# A0A3Q2HLK6 BAAT/Acyl-CoA thioester hydrolase C-terminal domain-containing protein, Equus caballus

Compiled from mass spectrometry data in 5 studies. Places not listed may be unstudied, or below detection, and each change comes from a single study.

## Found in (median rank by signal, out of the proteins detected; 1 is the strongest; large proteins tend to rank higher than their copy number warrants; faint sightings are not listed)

- endometrium	#310 of 2000 (1 study)
- superficial digital flexor tendon	#740 of 4600 (1 study)
- common digital extensor tendon	#740 of 3800 (1 study)
- articular cartilage	#660 of 3000 (1 study)
- deep digital flexor tendon	#790 of 3900 (1 study)
- dental pulp	#470 of 880 (1 study)
- right atrium	#1200 of 3000 (1 study)
- left atrium	#1200 of 3100 (1 study)
- left ventricle	#1200 of 2700 (1 study)